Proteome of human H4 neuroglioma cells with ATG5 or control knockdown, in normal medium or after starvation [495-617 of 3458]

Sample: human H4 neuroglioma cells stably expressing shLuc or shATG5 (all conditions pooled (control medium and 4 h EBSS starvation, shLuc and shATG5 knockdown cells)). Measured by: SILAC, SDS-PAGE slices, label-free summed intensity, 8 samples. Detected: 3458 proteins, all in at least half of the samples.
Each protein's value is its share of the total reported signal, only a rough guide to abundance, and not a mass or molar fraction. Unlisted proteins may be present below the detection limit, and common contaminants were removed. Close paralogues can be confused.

{"gene name": "CBS", "description": "Cystathionine beta-synthase", "share (ppm)": 310}
{"gene name": "SNRPD3", "description": "Small nuclear ribonucleoprotein Sm D3", "share (ppm)": 310}
{"gene name": "PGLS", "description": "6-phosphogluconolactonase", "share (ppm)": 310}
{"gene name": "API5", "description": "Apoptosis inhibitor 5", "share (ppm)": 310}
{"gene name": "NUP155", "description": "Nuclear pore complex protein Nup155", "share (ppm)": 310}
{"gene name": "ACO2", "description": "Aconitate hydratase, mitochondrial", "share (ppm)": 310}
{"gene name": "KIF5B", "description": "Kinesin-1 heavy chain", "share (ppm)": 310}
{"gene name": "DSTN", "description": "Destrin", "share (ppm)": 310}
{"gene name": "RTRAF", "description": "RNA transcription, translation and transport factor protein", "share (ppm)": 310}
{"gene name": "AIMP1", "description": "Aminoacyl tRNA synthase complex-interacting multifunctional protein 1", "share (ppm)": 310}
{"gene name": "ZBTB8OS", "description": "Protein archease", "share (ppm)": 310}
{"gene name": "QARS1", "description": "Glutamine--tRNA ligase", "share (ppm)": 300}
{"gene name": "SEPTIN7", "description": "Septin-7", "share (ppm)": 300}
{"gene name": "FDPS", "description": "Farnesyl pyrophosphate synthase", "share (ppm)": 300}
{"gene name": "TMPO", "description": "Lamina-associated polypeptide 2, isoform alpha", "share (ppm)": 300}
{"gene name": "ALDH7A1", "description": "Alpha-aminoadipic semialdehyde dehydrogenase", "share (ppm)": 300}
{"gene name": "SUPT16H", "description": "FACT complex subunit SPT16", "share (ppm)": 300}
{"gene name": "RAB11B", "description": "Ras-related protein Rab-11B", "share (ppm)": 300}
{"gene name": "FARSB", "description": "Phenylalanine--tRNA ligase beta subunit", "share (ppm)": 300}
{"gene name": "SFXN1", "description": "Sideroflexin-1", "share (ppm)": 300}
{"gene name": "RTCB", "description": "RNA-splicing ligase RtcB homolog", "share (ppm)": 300}
{"gene name": "C1QBP", "description": "Complement component 1 Q subcomponent-binding protein, mitochondrial", "share (ppm)": 300}
{"gene name": "EIF5B", "description": "Eukaryotic translation initiation factor 5B", "share (ppm)": 300}
{"gene name": "IDH3A", "description": "Isocitrate dehydrogenase [NAD] subunit alpha, mitochondrial", "share (ppm)": 300}
{"gene name": "HDLBP", "description": "Vigilin", "share (ppm)": 300}
{"gene name": "PDLIM5", "description": "PDZ and LIM domain protein 5", "share (ppm)": 300}
{"gene name": "SNRPD2", "description": "Small nuclear ribonucleoprotein Sm D2", "share (ppm)": 300}
{"gene name": "TFG", "description": "Protein TFG", "share (ppm)": 290}
{"gene name": "EIF2S2", "description": "Eukaryotic translation initiation factor 2 subunit 2", "share (ppm)": 290}
{"gene name": "PPP1CA", "description": "Serine/threonine-protein phosphatase PP1-alpha catalytic subunit", "share (ppm)": 290}
{"gene name": "SNRPB/SNRPN", "description": "Small nuclear ribonucleoprotein-associated proteins B and B'", "share (ppm)": 290}
{"gene name": "SRSF3", "description": "Serine/arginine-rich splicing factor 3", "share (ppm)": 290}
{"gene name": "MTAP", "description": "S-methyl-5'-thioadenosine phosphorylase", "share (ppm)": 290}
{"gene name": "GLRX3", "description": "Glutaredoxin-3", "share (ppm)": 290}
{"gene name": "USP5", "description": "Ubiquitin carboxyl-terminal hydrolase 5", "share (ppm)": 290}
{"gene name": "GPD2", "description": "Glycerol-3-phosphate dehydrogenase, mitochondrial", "share (ppm)": 290}
{"gene name": "SRSF6", "description": "Serine/arginine-rich splicing factor 6", "share (ppm)": 290}
{"gene name": "CD55", "description": "Complement decay-accelerating factor", "share (ppm)": 290}
{"gene name": "PFKM", "description": "ATP-dependent 6-phosphofructokinase, muscle type", "share (ppm)": 290}
{"gene name": "POR", "description": "NADPH--cytochrome P450 reductase", "share (ppm)": 290}
{"gene name": "CMBL", "description": "Carboxymethylenebutenolidase homolog", "share (ppm)": 290}
{"gene name": "PABPC4", "description": "Polyadenylate-binding protein 4", "share (ppm)": 290}
{"gene name": "PTGES3", "description": "Prostaglandin E synthase 3", "share (ppm)": 290}
{"gene name": "USP14", "description": "Ubiquitin carboxyl-terminal hydrolase 14", "share (ppm)": 290}
{"gene name": "PSMD6", "description": "26S proteasome non-ATPase regulatory subunit 6", "share (ppm)": 290}
{"gene name": "BTF3", "description": "Transcription factor BTF3", "share (ppm)": 290}
{"gene name": "PSMB6", "description": "Proteasome subunit beta type-6", "share (ppm)": 280}
{"gene name": "FLNC", "description": "Filamin-C", "share (ppm)": 280}
{"gene name": "AP1B1", "description": "AP-1 complex subunit beta-1", "share (ppm)": 280}
{"gene name": "EPPK1", "description": "Epiplakin", "share (ppm)": 280}
{"gene name": "EEF1E1", "description": "Eukaryotic translation elongation factor 1 epsilon-1", "share (ppm)": 280}
{"gene name": "DNAJA1", "description": "DnaJ homolog subfamily A member 1", "share (ppm)": 280}
{"gene name": "SUB1", "description": "Activated RNA polymerase II transcriptional coactivator p15", "share (ppm)": 280}
{"gene name": "HPRT1", "description": "Hypoxanthine-guanine phosphoribosyltransferase", "share (ppm)": 280}
{"gene name": "AHSA1", "description": "Activator of 90 kDa heat shock protein ATPase homolog 1", "share (ppm)": 280}
{"gene name": "S100P", "description": "Protein S100-P", "share (ppm)": 280}
{"gene name": "VAPA", "description": "Vesicle-associated membrane protein-associated protein A", "share (ppm)": 280}
{"gene name": "PSMB4", "description": "Proteasome subunit beta type-4", "share (ppm)": 280}
{"gene name": "RAD23B", "description": "UV excision repair protein RAD23 homolog B", "share (ppm)": 280}
{"gene name": "CAPG", "description": "Macrophage-capping protein", "share (ppm)": 280}
{"gene name": "RPL38", "description": "Large ribosomal subunit protein eL38", "share (ppm)": 280}
{"gene name": "PYCR1", "description": "Pyrroline-5-carboxylate reductase 1, mitochondrial", "share (ppm)": 280}
{"gene name": "ALDH18A1", "description": "Delta-1-pyrroline-5-carboxylate synthase", "share (ppm)": 280}
{"gene name": "ETF1", "description": "Eukaryotic peptide chain release factor subunit 1", "share (ppm)": 280}
{"gene name": "COPB2", "description": "Coatomer subunit beta'", "share (ppm)": 270}
{"gene name": "COTL1", "description": "Coactosin-like protein", "share (ppm)": 270}
{"gene name": "ANXA4", "description": "Annexin A4", "share (ppm)": 270}
{"gene name": "MATR3", "description": "Matrin-3", "share (ppm)": 270}
{"gene name": "RPS28", "description": "Small ribosomal subunit protein eS28", "share (ppm)": 270}
{"gene name": "SF3B3", "description": "Splicing factor 3B subunit 3", "share (ppm)": 270}
{"gene name": "UQCRC2", "description": "Cytochrome b-c1 complex subunit 2, mitochondrial", "share (ppm)": 270}
{"gene name": "GMPS", "description": "GMP synthase [glutamine-hydrolyzing]", "share (ppm)": 270}
{"gene name": "NUDT21", "description": "Cleavage and polyadenylation specificity factor subunit 5", "share (ppm)": 260}
{"gene name": "EFTUD2", "description": "116 kDa U5 small nuclear ribonucleoprotein component", "share (ppm)": 260}
{"gene name": "SLC4A7", "description": "Sodium bicarbonate cotransporter 3", "share (ppm)": 260}
{"gene name": "SARNP", "description": "SAP domain-containing ribonucleoprotein", "share (ppm)": 260}
{"gene name": "TOMM70", "description": "Mitochondrial import receptor subunit TOM70", "share (ppm)": 260}
{"gene name": "NNMT", "description": "Nicotinamide N-methyltransferase", "share (ppm)": 260}
{"gene name": "TSN", "description": "Translin", "share (ppm)": 260}
{"gene name": "BLVRB", "description": "Flavin reductase (NADPH)", "share (ppm)": 260}
{"gene name": "HSPH1", "description": "Heat shock protein 105 kDa", "share (ppm)": 260}
{"gene name": "AIFM1", "description": "Apoptosis-inducing factor 1, mitochondrial", "share (ppm)": 260}
{"gene name": "SEPTIN9", "description": "Septin-9", "share (ppm)": 260}
{"gene name": "MYBBP1A", "description": "Myb-binding protein 1A", "share (ppm)": 260}
{"gene name": "RAB2A", "description": "Ras-related protein Rab-2A", "share (ppm)": 260}
{"gene name": "TES", "description": "Testin", "share (ppm)": 260}
{"gene name": "PAFAH1B1", "description": "Platelet-activating factor acetylhydrolase IB subunit beta", "share (ppm)": 260}
{"gene name": "H2AZ2/H2AZ1", "description": "Histone H2A.V", "share (ppm)": 260}
{"gene name": "ARPC4", "description": "Actin-related protein 2/3 complex subunit 4", "share (ppm)": 260}
{"gene name": "EIF3G", "description": "Eukaryotic translation initiation factor 3 subunit G", "share (ppm)": 260}
{"gene name": "HARS1", "description": "Histidine--tRNA ligase, cytoplasmic", "share (ppm)": 260}
{"gene name": "HSP90AB2P", "description": "Putative heat shock protein HSP 90-beta 2", "share (ppm)": 260}
{"gene name": "ALPP/ALPG", "description": "Alkaline phosphatase, placental type", "share (ppm)": 260}
{"gene name": "CHORDC1", "description": "Cysteine and histidine-rich domain-containing protein 1", "share (ppm)": 250}
{"gene name": "ANP32E", "description": "Acidic leucine-rich nuclear phosphoprotein 32 family member E", "share (ppm)": 250}
{"gene name": "RNH1", "description": "Ribonuclease inhibitor", "share (ppm)": 250}
{"gene name": "ARCN1", "description": "Coatomer subunit delta", "share (ppm)": 250}
{"gene name": "ADSL", "description": "Adenylosuccinate lyase", "share (ppm)": 250}
{"gene name": "ACSL3", "description": "Fatty acid CoA ligase Acsl3", "share (ppm)": 250}
{"gene name": "NUP93", "description": "Nuclear pore complex protein Nup93", "share (ppm)": 250}
{"gene name": "FEN1", "description": "Flap endonuclease 1", "share (ppm)": 250}
{"gene name": "EIF6", "description": "Eukaryotic translation initiation factor 6", "share (ppm)": 250}
{"gene name": "UBR4", "description": "E3 ubiquitin-protein ligase UBR4", "share (ppm)": 250}
{"gene name": "VAT1", "description": "Synaptic vesicle membrane protein VAT-1 homolog", "share (ppm)": 250}
{"gene name": "PDXK", "description": "Pyridoxal kinase", "share (ppm)": 250}
{"gene name": "ALDH9A1", "description": "4-trimethylaminobutyraldehyde dehydrogenase", "share (ppm)": 250}
{"gene name": "CDC42", "description": "Cell division control protein 42 homolog", "share (ppm)": 250}
{"gene name": "ECPAS", "description": "Proteasome adapter and scaffold protein ECM29", "share (ppm)": 250}
{"gene name": "PRPF8", "description": "Pre-mRNA-processing-splicing factor 8", "share (ppm)": 250}
{"gene name": "SNRPA", "description": "U1 small nuclear ribonucleoprotein A", "share (ppm)": 250}
{"gene name": "CARS1", "description": "Cysteine--tRNA ligase, cytoplasmic", "share (ppm)": 250}
{"gene name": "UQCRC1", "description": "Cytochrome b-c1 complex subunit 1, mitochondrial", "share (ppm)": 250}
{"gene name": "TIMM44", "description": "Mitochondrial import inner membrane translocase subunit TIM44", "share (ppm)": 250}
{"gene name": "ACAA2", "description": "3-ketoacyl-CoA thiolase, mitochondrial", "share (ppm)": 250}
{"gene name": "LAMC1", "description": "Laminin subunit gamma-1", "share (ppm)": 240}
{"gene name": "PFAS", "description": "Phosphoribosylformylglycinamidine synthase", "share (ppm)": 240}
{"gene name": "MYH10", "description": "Myosin-10", "share (ppm)": 240}
{"gene name": "RECQL", "description": "ATP-dependent DNA helicase Q1", "share (ppm)": 240}
{"gene name": "SRPRB", "description": "Signal recognition particle receptor subunit beta", "share (ppm)": 240}
{"gene name": "SF3B1", "description": "Splicing factor 3B subunit 1", "share (ppm)": 240}
{"gene name": "RDX", "description": "Radixin", "share (ppm)": 240}
{"gene name": "PDCD6", "description": "Programmed cell death protein 6", "share (ppm)": 240}
{"gene name": "STOML2", "description": "Stomatin-like protein 2, mitochondrial", "share (ppm)": 240}